Title: Protein content of whole hydrated Ramazzottius varieornatus tardigrades (rows 1–393 of 4326)

Whole adult Ramazzottius varieornatus, an extremotolerant tardigrade able to survive complete drying (anhydrobiosis), were kept fully hydrated, starved for two days to limit algal food in the gut, and lysed in bulk. This list ranks the proteins of these active, hydrated animals.

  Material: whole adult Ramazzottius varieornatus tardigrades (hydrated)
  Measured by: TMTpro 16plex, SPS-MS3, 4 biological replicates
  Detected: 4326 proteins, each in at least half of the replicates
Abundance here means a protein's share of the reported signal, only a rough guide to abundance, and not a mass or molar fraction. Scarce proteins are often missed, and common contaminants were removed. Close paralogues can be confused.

RvY_01073-1 (Vitellogenin): 4.3%; RvY_01091-1 (Vitellogenin domain-containing protein): 3.6%; RvY_01318-1 (Vitellogenin): 2.1%; RvY_05587-1 (Actin): 1.4%; SAHS1 (Secretory-abundant heat soluble protein 1): 1.4%; SAHS2 (Secretory-abundant heat soluble protein 2): 1.3%; RvY_17692 (Myosin heavy chain): 1.2%; RvY_05566-1 (Calponin-homology (CH) domain-containing protein): 0.92%; RvY_02430-1 (SAHS8): 0.77%; RvY_15001-1 (Chitin-binding type-2 domain-containing protein): 0.74%; RvY_15658-1 (Alpha-1,4 glucan phosphorylase): 0.67%; RvY_12370-1 (Elongation factor 1-alpha): 0.65%; CAHS3 (Cytosolic-abundant heat soluble protein 3): 0.63%; RvY_00244 (Twitchin): 0.56%; RvY_12994-1 (HSP70-12): 0.48%; RvY_18026-1 (LEA5): 0.47%; RvY_18124-1 (Myosin heavy chain): 0.47%; RvY_16129-2 (SEA domain-containing protein): 0.46%; RvY_18280-1 (LEA1): 0.45%; RvY_12154-1 (SH3 domain-containing protein): 0.44%; RvY_01714-1 (ATP synthase subunit alpha): 0.43%; RvY_09238-1 (Glyceraldehyde-3-phosphate dehydrogenase): 0.41%; RvY_12594-1 (Uncharacterized protein): 0.36%; RvY_15115-1 (Myosin tail domain-containing protein): 0.35%; CAHS1 (Cytosolic-abundant heat soluble protein 1): 0.35%; RvY_13011-1 (CAHS12): 0.34%; RvY_09797-1 (Protein disulfide-isomerase): 0.34%; RvY_05618-1 (SRCR domain-containing protein): 0.34%.
CAHS2 (Cytosolic-abundant heat soluble protein 2): 0.34%; RvY_01561-1 (SAHS3): 0.32%; RvY_06764-1 (Chitin-binding type-2 domain-containing protein): 0.32%; RvY_01002-1 (Uncharacterized protein): 0.32%; RvY_18328-1 (Small ribosomal subunit protein eS1): 0.32%; RvY_03957-1 (CAHS8): 0.32%; RvY_00717-1 (RNA helicase): 0.3%; RvY_13880 (Fructose-bisphosphate aldolase): 0.3%; RvY_01074-1 (Uncharacterized protein): 0.29%; RvY_14515-1 (Tr-type G domain-containing protein): 0.29%; RvY_12766-1 (Lipoprotein): 0.29%; RvY_03866-1 (arginine kinase): 0.29%; RvY_08619 (Uncharacterized protein): 0.29%; RvY_00691 (Malate dehydrogenase): 0.29%; RvY_05501 (Ig-like domain-containing protein): 0.28%; RvY_00651-1 (Superoxide dismutase): 0.28%; RvLEAM (Group 3 late-embryogenesis abundant protein, mitochondrial): 0.28%; RvY_17830-1 (Small ribosomal subunit protein uS2): 0.27%; RvY_15494-1 (Spectrin beta chain): 0.27%; RvY_07732-1 (aldehyde dehydrogenase (NAD(+))): 0.27%; RvY_05530 (Uncharacterized protein): 0.26%; RvY_13628-1 (Calreticulin): 0.26%; RvY_09979 (Reelin domain-containing protein): 0.25%; RvY_17552-1 (Phosphoglycerate kinase): 0.25%; RvY_01493-1 (ATP synthase subunit beta): 0.25%; RvY_07482-1 (Nucleoside diphosphate kinase): 0.24%; RvY_16599-1 (P-type domain-containing protein): 0.23%; RvY_04290-1 (Long-chain-fatty-acid--CoA ligase): 0.23%.
RvY_09390-1 (Large ribosomal subunit protein uL4 C-terminal domain-containing protein): 0.22%; RvY_19000-1 (Enolase): 0.22%; RvY_08838-1 (Ig-like domain-containing protein): 0.22%; RvY_10061-1 (Endoplasmic reticulum chaperone BIP): 0.22%; RvY_17105-1 (FERM domain-containing protein): 0.21%; RvY_17108-1 (UPAR/Ly6 domain-containing protein): 0.21%; RvY_13921-1 (Uncharacterized protein): 0.21%; RvY_04649 (Uncharacterized protein): 0.21%; RvY_13322 (TEP1-F): 0.21%; RvY_10163-1 (UTP--glucose-1-phosphate uridylyltransferase): 0.2%; RvY_05096-1 (T-complex protein 1 subunit epsilon): 0.2%; RvY_08508 (Uncharacterized protein): 0.2%; RvY_14502 (Large ribosomal subunit protein uL18): 0.19%; RvY_18550-1 (60S acidic ribosomal protein P0): 0.18%; RvY_10479-1 (Uncharacterized protein): 0.18%; RvY_09749 (Calponin-homology (CH) domain-containing protein): 0.18%; RvY_10056-1 (glutathione transferase): 0.18%; RvY_17548-1 (40S ribosomal protein S3): 0.17%; RvY_15624-1 (Uncharacterized protein): 0.17%; RvY_17634-1 (Ferritin/DPS protein domain-containing protein): 0.17%; RvY_08772-1 (ADP/ATP translocase): 0.17%; RvY_17112-1 (EGF-like domain-containing protein): 0.17%; RvY_00850 (Angiotensin-converting enzyme): 0.17%; RvY_05685-1 (Sodium/potassium-transporting ATPase subunit alpha): 0.16%; RvY_06556-1 (FAS1 domain-containing protein): 0.16%; RvY_00236 (vesicle-fusing ATPase): 0.16%; RvY_08671-1 (Chorion peroxidase): 0.16%; RvY_11443-1 (6-phosphogluconate dehydrogenase, decarboxylating): 0.16%.
RvY_12993-1 (HSP90-2): 0.16%; RvY_05318-1 (Phosphate carrier protein, mitochondrial): 0.16%; RvY_05327-1 (HSP90-1): 0.16%; ATPM3 (Tardigrade-unique protein with predicted mitochondria targeting peptide 3): 0.16%; RvY_14811-1 (Uncharacterized protein): 0.15%; RvY_10893-1 (Superoxide dismutase): 0.15%; RvY_02421-1 (SAHS6): 0.15%; RvY_08718 (Ribosome receptor lysine/proline rich domain-containing protein): 0.15%; RvY_11378-1 (MI domain-containing protein): 0.15%; RvY_18960-1 (Aspartate aminotransferase): 0.15%; RvY_08844-1 (Ig-like domain-containing protein): 0.15%; RvY_10260-1 (Spectrin beta chain): 0.15%; RvY_12349 (RNA helicase): 0.15%; RvY_13950-1 (14-3-3 domain-containing protein): 0.15%; RvY_11033-1 (K Homology domain-containing protein): 0.15%; RvY_09959-1 (Heat shock protein 60): 0.14%; RvY_00639-1 (Large ribosomal subunit protein uL6): 0.14%; RvY_08941-1 (Basement membrane-specific heparan sulfate proteoglycan core protein): 0.14%; RvY_01018-1 (HSP20-1): 0.14%; RvY_13295-1 (glutamate dehydrogenase): 0.14%; RvY_05376-1 (thioredoxin-dependent peroxiredoxin): 0.14%; RvY_12666-1 (Isocitrate dehydrogenase): 0.14%; RvY_04646-1 (Dynamin-type G domain-containing protein): 0.14%; RvY_15206-1 (Ig-like domain-containing protein): 0.14%; RvY_01056-1 (Serpin domain-containing protein): 0.14%; RvY_00945-1 (CAHS5): 0.14%; RvY_13475-1 (HSP20-7): 0.14%; RvY_17181-1 (Uncharacterized protein): 0.13%.
RvY_11050-1 (Calponin): 0.13%; RvY_02635-1 (Peptidase M13 C-terminal domain-containing protein): 0.13%; RvY_00579-1 (Small ribosomal subunit protein uS5): 0.13%; RvY_13444-1 (Peptidase M16 N-terminal domain-containing protein): 0.13%; RvY_14544-1 (Large ribosomal subunit protein eL6): 0.13%; RvY_10496-1 (L-lactate dehydrogenase): 0.13%; RvY_14301-1 (GOLD domain-containing protein): 0.13%; RvY_15459-1 (Tubulin alpha chain): 0.13%; RvY_04960-1 (Hydroxysteroid 11-beta-dehydrogenase 1-like protein): 0.13%; RvY_03701-1 (Pyruvate kinase): 0.13%; RvY_12864-1 (Laminin subunit alpha): 0.13%; RvY_19359-1 (60S ribosomal protein L3): 0.13%; RvY_09956-1 (Protein disulfide-isomerase): 0.13%; RvY_07189-1 (Chitin-binding type-2 domain-containing protein): 0.13%; RvY_09961-1 (Citrate synthase): 0.13%; RvY_11063-1 (Hyaluronan/mRNA-binding protein domain-containing protein): 0.13%; RvY_14371 (Coronin): 0.13%; RvY_00232 (Vinculin): 0.13%; RvY_04440-1 (Metalloendopeptidase): 0.13%; RvY_00799-1 (Calponin-homology (CH) domain-containing protein): 0.12%; RvY_05615-1 (10-formyltetrahydrofolate dehydrogenase): 0.12%; RvY_09404-1 (Ribosomal protein L15): 0.12%; RvY_07561-1 (Golgi apparatus protein 1): 0.12%; RvY_10818-1 (Ribosomal protein L30 ferredoxin-like fold domain-containing protein): 0.12%; RvY_18498-1 (60S ribosomal protein L13): 0.12%; RvY_17896-1 (Peptidyl-prolyl cis-trans isomerase): 0.12%; RvY_01096-1 (CAHS6): 0.12%; RvY_07263-1 (Large ribosomal subunit protein eL28): 0.12%.
RvY_03543-1 (Uncharacterized protein): 0.12%; RvY_05085-1 (transketolase): 0.12%; RvY_17060-1 (Vacuolar protein sorting-associated protein 13): 0.12%; RvY_04203-1 (Enoyl reductase (ER) domain-containing protein): 0.12%; RvY_10041 (Glutathione transferase): 0.12%; RvY_17897-1 (LEA4): 0.12%; RvY_12918-1 (40S ribosomal protein S21): 0.11%; RvY_12635-1 (Tectonic domain-containing protein): 0.11%; RvY_08820-1 (small monomeric GTPase): 0.11%; RvY_05571 (Calcium-transporting ATPase): 0.11%; RvY_18645-1 (CAHS16): 0.11%; RvY_05082-1 (Glucose-6-phosphate 1-dehydrogenase): 0.11%; RvY_02145-1 (60S ribosomal protein L27): 0.11%; RvY_04633-1 (Actin-interacting protein 1): 0.11%; RvY_15927-1 (Thymosin beta): 0.11%; RvY_13252-1 (Aminopeptidase): 0.11%; RvY_00340-1 (Uncharacterized protein): 0.11%; RvY_04715-1 (Cytosol aminopeptidase domain-containing protein): 0.11%; RvY_05594-1 (cathepsin X): 0.11%; RvY_17642-1 (HSP70-5): 0.11%; RvY_15748-1 (Clathrin heavy chain): 0.11%; RvY_18007-1 (Chitin-binding type-2 domain-containing protein): 0.11%; RvY_09848-1 (T-complex protein 1 subunit eta): 0.11%; RvY_18944-1 (Lethal giant larvae homologue 2 domain-containing protein): 0.11%; RvY_00868-1 (CAHS4): 0.11%; RvY_09960-1 (10 kDa heat shock protein, mitochondrial): 0.11%; RvY_15730-1 (Large ribosomal subunit protein P2): 0.1%; RvY_16585-1 (C-CAP/cofactor C-like domain-containing protein): 0.1%.
RvY_07849 (Uncharacterized protein): 0.1%; RvY_09572-1 (Glycine--tRNA ligase): 0.1%; RvY_02714-1 (Glycogen debranching enzyme): 0.1%; RvY_15542-1 (Triosephosphate isomerase): 0.1%; RvY_07380-1 (ATP synthase subunit e, mitochondrial): 0.1%; RvY_02596-1 (LEA10): 0.1%; RvY_13997-1 (SMP-LTD domain-containing protein): 0.1%; RvY_14043-1 (Death-associated protein 1): 0.1%; RvY_10136-1 (glycogenin glucosyltransferase): 0.1%; Dsup (Damage suppressor protein): 0.1%; RvY_07519-1 (Peroxiredoxin-5): 0.1%; RvY_05747-1 (Uncharacterized protein): 0.099%; RvY_18697-1 (Transaldolase): 0.099%; RvY_04622-1 (Gelsolin-like domain-containing protein): 0.098%; RvY_12384-1 (Translation elongation factor EF1B beta/delta subunit guanine nucleotide exchange domain-containing protein): 0.098%; RvY_14925-1 (NADH-ubiquinone oxidoreductase 75 kDa subunit, mitochondrial): 0.098%; RvY_01322-1 (Chitin-binding type-2 domain-containing protein): 0.098%; RvY_13500-1 (Large ribosomal subunit protein uL2): 0.098%; RvY_18753-1 (Stathmin): 0.098%; RvY_18076-1 (26S proteasome non-ATPase regulatory subunit 2): 0.098%; RvY_01164 (Small ribosomal subunit protein uS4): 0.098%; RvY_14004-1 (HSP70-13): 0.098%; RvY_13783-1 (Coatomer subunit alpha): 0.097%; RvY_11888-1 (Calcium-transporting ATPase): 0.097%; RvY_10965-1 (Pentatricopeptide repeat-containing protein 2, mitochondrial): 0.097%; RvY_10057-1 (glutathione transferase): 0.097%; RvY_02549-1 (Translationally-controlled tumor protein homolog): 0.097%; RvY_13882-1 (Probable methylmalonate-semialdehyde/malonate-semialdehyde dehydrogenase [acylating], mitochondrial): 0.096%.
RvY_04340-1 (AAA+ ATPase domain-containing protein): 0.095%; RvY_18533-1 (Peptidase C1A papain C-terminal domain-containing protein): 0.094%; RvY_16935-1 (Enoyl-CoA hydratase): 0.094%; RvY_04156-1 (EF-hand domain-containing protein): 0.092%; RvY_16940-1 (Succinate--CoA ligase): 0.092%; RvY_16840-1 (Catalase): 0.092%; RvY_09439-1 (Large ribosomal subunit protein uL13): 0.09%; RvY_14380-1 (T-complex protein 1 subunit theta): 0.09%; RvY_07940-1 (Serpin domain-containing protein): 0.089%; RvY_15107-1 (Alanine--tRNA ligase): 0.089%; RvY_13060-1 (TPS-TPP): 0.088%; RvY_11047-1 (PDZ domain-containing protein): 0.088%; RvY_01448-1 (Dehydrogenase/reductase SDR family member 1): 0.088%; RvY_17462-1 (branched-chain-amino-acid transaminase): 0.088%; RvY_18030-1 (LEA9): 0.088%; RvY_00296-1 (CS domain-containing protein): 0.088%; RvY_12547-1 (T-complex protein 1 subunit zeta): 0.088%; RvY_13534-1 (Aconitate hydratase, mitochondrial): 0.087%; RvY_01321-1 (Sodium/potassium-transporting ATPase subunit alpha): 0.086%; RvY_16160-1 (ATP-citrate synthase): 0.086%; RvY_17629-1 (Glycerol-3-phosphate dehydrogenase): 0.084%; RvY_03530-1 (Uncharacterized protein): 0.084%; RvY_04263-1 (HSP70-2): 0.084%; RvY_05556-1 (Uncharacterized protein): 0.083%; RvY_06912-1 (Pyruvate dehydrogenase E1 component subunit alpha): 0.083%; RvY_18895-1 (Uncharacterized protein): 0.083%; RvY_01278-1 (40S ribosomal protein S17): 0.081%; RvY_03189-1 (Uncharacterized protein): 0.081%.
RvY_00479-1 (Laminin subunit gamma-1): 0.081%; RvY_19303-1 (acetyl-CoA C-acyltransferase): 0.081%; RvY_09665-1 (Sorting nexin): 0.081%; RvY_08352-1 (Eukaryotic translation initiation factor 5B): 0.08%; RvY_17099 (Uncharacterized protein): 0.08%; RvY_02023-1 (Pyruvate carboxylase): 0.08%; RvY_08925 (V-type proton ATPase subunit E): 0.08%; RvY_00120-2 (Large ribosomal subunit protein eL43): 0.08%; RvY_04273-1 (Profilin): 0.08%; RvY_10490-1 (Glucuronosyltransferase): 0.08%; RvY_15024-1 (Sodium/potassium-transporting ATPase subunit beta): 0.08%; RvY_09748-1 (Sushi domain-containing protein): 0.079%; RvY_17880 (Uncharacterized protein): 0.079%; RvY_01180-1 (LIM zinc-binding domain-containing protein): 0.079%; RvY_03959-1 (40S ribosomal protein S4): 0.079%; RvY_09008-1 (Medium-chain specific acyl-CoA dehydrogenase, mitochondrial): 0.079%; RvY_08492-1 (Large ribosomal subunit protein eL31): 0.079%; RvY_14449-1 (60S ribosomal protein L7a): 0.079%; RvY_15380 (FABP5): 0.079%; RvY_10245-1 (Small ribosomal subunit protein uS17): 0.078%; RvY_17568-1 (KASH domain-containing protein): 0.078%; RvY_14984-1 (Reticulon-like protein): 0.078%; RvY_00396-1 (Uncharacterized protein): 0.078%; RvY_12563 (AAA+ ATPase domain-containing protein): 0.078%; RvY_18949-1 (Chorein N-terminal domain-containing protein): 0.076%; RvY_12800-1 ((S)-3-amino-2-methylpropionate transaminase): 0.076%; RvY_04999-1 (Laminin subunit beta-1): 0.076%; RvY_04937-1 (Uncharacterized protein): 0.076%.
RvY_08084-1 (peptidylprolyl isomerase): 0.076%; RvY_07142-1 (Lysine--tRNA ligase): 0.075%; RvY_09228-1 (Thioredoxin domain-containing protein): 0.075%; RvY_13878-1 (K Homology domain-containing protein): 0.075%; RvY_08708-1 (carbonyl reductase (NADPH)): 0.075%; RvY_05214-1 (Dolichyl-diphosphooligosaccharide--protein glycosyltransferase subunit 1): 0.075%; RvY_14075-1 (Eukaryotic translation initiation factor 3 subunit A): 0.075%; RvY_05477-1 (H(+)-transporting two-sector ATPase): 0.075%; RvY_07609-1 (Small ribosomal subunit protein uS13): 0.075%; RvY_15538-1 (Prohibitin): 0.074%; RvY_13573-1 (Cytochrome b5 heme-binding domain-containing protein): 0.074%; RvY_07018-1 (Carbonic anhydrase): 0.073%; RvY_09534-1 (Stress-induced-phosphoprotein 1): 0.073%; RvY_00618-1 (Uncharacterized protein): 0.073%; RvY_08518-1 (Small ribosomal subunit protein RACK1): 0.073%; RvY_15604-1 (Small ribosomal subunit protein eS6): 0.073%; RvY_17070-1 (EB domain-containing protein): 0.072%; RvY_01481-1 (Eukaryotic translation initiation factor 3 subunit B): 0.072%; RvY_00809-1 (MICOS complex subunit MIC60): 0.072%; RvY_09370-1 (Small ribosomal subunit protein uS12): 0.072%; RvY_07952-1 (Senescence domain-containing protein): 0.072%; RvY_02609-1 (Large ribosomal subunit protein uL11): 0.072%; RvY_03405 (Eukaryotic translation initiation factor 3 subunit C): 0.071%; RvY_08758-1 (2-oxoglutarate dehydrogenase, mitochondrial): 0.071%; RvY_15939-1 (Large ribosomal subunit protein uL1): 0.071%; RvY_07638-1 (Kinesin motor domain-containing protein): 0.071%; RvY_04089-1 (AB hydrolase-1 domain-containing protein): 0.071%; RvY_06035-1 (Uncharacterized protein): 0.07%.
RvY_05755 (Tropomyosin): 0.07%; RvY_19256-1 (Cytochrome P450): 0.07%; RvY_13916-1 (Tubulin beta chain): 0.07%; RvY_13580-1 (peptidylprolyl isomerase): 0.07%; RvY_09244-1 (Obg-like ATPase 1): 0.07%; RvY_10516-1 (Moesin/ezrin/radixin homolog 1): 0.069%; RvY_04096-1 (Fatty acid synthase): 0.069%; RvY_17829-1 (Calnexin): 0.069%; RvY_03940-1 (Carboxylic ester hydrolase): 0.069%; RvY_07719-1 (phosphoenolpyruvate carboxykinase (GTP)): 0.069%; RvY_04151-1 (Protein alan shepard): 0.069%; RvY_07154-1 (tRNA-binding domain-containing protein): 0.068%; RvY_08680-1 (Electron transfer flavoprotein subunit beta): 0.067%; RvY_16777-1 (Enoyl reductase (ER) domain-containing protein): 0.067%; RvY_05655-1 (Neuroglian): 0.067%; RvY_10703-1 (IF rod domain-containing protein): 0.067%; RvY_07065-1 (proline--tRNA ligase): 0.067%; RvY_13967-1 (Eukaryotic peptide chain release factor GTP-binding subunit): 0.066%; RvY_16493-1 (Serpin domain-containing protein): 0.066%; RvY_10668-1 (Eukaryotic translation initiation factor 2 subunit 1): 0.066%; RvY_09176-1 (Staphylococcal nuclease domain-containing protein): 0.066%; RvY_05743-1 (EGF-like domain-containing protein): 0.066%; RvY_00377-1 (Very long-chain specific acyl-CoA dehydrogenase, mitochondrial): 0.065%; RvY_07674-1 (SH3 domain-containing protein): 0.065%; RvY_06657 (PPM-type phosphatase domain-containing protein): 0.065%; RvY_17337-1 (glutathione transferase): 0.065%; RvY_00186-1 (ADF-H domain-containing protein): 0.064%; RvY_13714-1 (Uncharacterized protein): 0.064%.
RvY_12500-1 (FABP6): 0.063%; RvY_12865-1 (UDP-glucose 4-epimerase): 0.063%; RvY_10069-1 (40S ribosomal protein S19): 0.063%; RvY_04951-1 (Angiotensin-converting enzyme): 0.063%; RvY_17072-1 (T-complex protein 1 subunit gamma): 0.063%; RvY_01241-1 (LIM zinc-binding domain-containing protein): 0.063%; RvY_05668-1 (Fibronectin type-III domain-containing protein): 0.062%; RvY_05985-1 (Insulin-degrading enzyme): 0.062%; RvY_08855-1 (Dipeptidyl peptidase 3): 0.062%; RvY_06029-1 (Uncharacterized protein): 0.062%; RvY_07242-1 (Nidogen-1): 0.062%; RvY_18501-1 (ATP synthase subunit d, mitochondrial): 0.061%; RvY_09802-1 (Uncharacterized protein): 0.061%; RvY_14300 (PH domain-containing protein): 0.061%; RvY_08327-1 (NADP-dependent oxidoreductase domain-containing protein): 0.06%; RvY_08975-1 (Coatomer subunit beta): 0.06%; RvY_01609-1 (RNA helicase): 0.06%; RvY_08128-1 (Glucose-6-phosphate isomerase): 0.06%; RvY_01122-1 (Uncharacterized protein): 0.06%; RvY_16034-1 (ADP-ribosylation factor): 0.06%; RvY_09800-1 (Proteasome subunit alpha type): 0.06%; RvY_07642-1 (Thioredoxin domain-containing protein): 0.059%; RvY_09258-1 (Plectin/eS10 N-terminal domain-containing protein): 0.059%; RvY_08063-1 (Uncharacterized protein): 0.059%; RvY_07339-1 (Small ubiquitin-related modifier): 0.058%; RvY_13943-1 (TATA-binding protein interacting (TIP20) domain-containing protein): 0.058%; RvY_08658-1 (LEA8): 0.058%; RvY_10395-1 (Mitochondrial-processing peptidase subunit beta): 0.058%.
RvY_06541-1 (BRO1 domain-containing protein): 0.058%; RvY_12068-1 (ATP synthase subunit b): 0.058%; RvY_08932-1 (Uncharacterized protein): 0.058%; RvY_17053-1 (EF-hand domain-containing protein): 0.057%; RvY_14178-1 (Dynein light chain): 0.057%; RvY_07563 (Calponin-homology (CH) domain-containing protein): 0.057%; RvY_17603-1 (RNase H type-1 domain-containing protein): 0.057%; RvY_09451-1 (Cathepsin L): 0.057%; RvY_10117-1 (FAD-binding PCMH-type domain-containing protein): 0.057%; RvY_10684 (peptidylprolyl isomerase): 0.057%; RvY_03918-1 (NADH-cytochrome b5 reductase): 0.057%; RvY_03175-1 (U5 small nuclear ribonucleoprotein 200 kDa helicase): 0.057%; RvY_09880-1 (4-hydroxyphenylpyruvate dioxygenase): 0.057%; RvY_04787-1 (Enoyl reductase (ER) domain-containing protein): 0.057%; RvY_00441-1 (NADPH-dependent FMN reductase-like domain-containing protein): 0.056%; RvY_16447-1 (glutathione transferase): 0.056%; RvY_12435-1 (cystathionine gamma-lyase): 0.055%; RvY_06405-1 (UBA domain-containing protein): 0.055%; RvY_15652-1 (26S proteasome non-ATPase regulatory subunit 1): 0.055%; RvY_09347-1 (Large ribosomal subunit protein eL38): 0.055%; RvY_07570-1 (Uncharacterized protein): 0.055%; RvY_07161 (alanine transaminase): 0.055%; RvY_14586-1 (EF-hand domain-containing protein): 0.055%; RvY_06711-1 (Phosphatidylinositol transfer protein): 0.055%; RvY_02210-1 (Transcription factor BTF3): 0.055%; RvY_12633 (ZP domain-containing protein): 0.054%; RvY_12712-1 (EF-hand domain-containing protein): 0.054%; RvY_00564-1 (Ubiquitin-ribosomal protein eS31 fusion protein): 0.053%.
RvY_08121-1 (Uncharacterized protein): 0.053%; RvY_16663-1 (UDP-glucuronosyltransferase): 0.053%; RvY_11235-1 (Cystatin domain-containing protein): 0.053%; RvY_03647-1 (Sulfotransferase domain-containing protein): 0.053%; RvY_18507-1 (6-phosphogluconolactonase): 0.053%; RvY_17077-1 (Uncharacterized protein): 0.053%; RvY_13540-1 (T-complex protein 1 subunit alpha): 0.052%; RvY_12764-1 (Secreted protein): 0.052%; RvY_18382-1 (Aldehyde dehydrogenase domain-containing protein): 0.052%; RvY_05476-1 (Ubiquitin carboxyl-terminal hydrolase): 0.052%; RvY_17455-1 (Calponin): 0.052%; RvY_01333-1 (LRRCT domain-containing protein): 0.051%; RvY_08793-1 (Glycogen [starch] synthase): 0.051%; RvY_14969-1 (Hydroxysteroid dehydrogenase-like protein 2): 0.051%; RvY_14815-1 (Serpin domain-containing protein): 0.051%; RvY_18510-1 (Glutamine synthetase): 0.051%; RvY_16824-1 (CAHS14): 0.051%; RvY_00427-1 (Methyltransferase domain-containing protein): 0.051%; RvY_10443-1 (Carboxypeptidase): 0.05%; RvY_13520-1 (2-oxoisovalerate dehydrogenase subunit alpha): 0.05%; RvY_00454 (NADPH-dependent FMN reductase-like domain-containing protein): 0.05%; RvY_01489-1 (Ig-like domain-containing protein): 0.05%; RvY_02364-1 (dynamin GTPase): 0.05%; RvY_17931-1 (PPM-type phosphatase domain-containing protein): 0.05%; RvY_00408-1 (Cytochrome b561 domain-containing protein): 0.05%; RvY_09993-1 (26S proteasome regulatory subunit 8): 0.05%; RvY_15056 (Reelin domain-containing protein): 0.049%; RvY_16524-1 (Large ribosomal subunit protein uL14): 0.049%.
RvY_17495-1 (Electron transfer flavoprotein subunit alpha): 0.049%.

Vitellogenins, the yolk precursor proteins carried by egg-producing adults, lead the list. Tardigrade-specific heat-soluble proteins of the secretory (SAHS) and cytosolic (CAHS) families and late-embryogenesis-abundant (LEA) proteins, all linked to desiccation tolerance, are prominent even in hydrated animals. Muscle proteins such as actin, myosin heavy chain and twitchin are also near the top.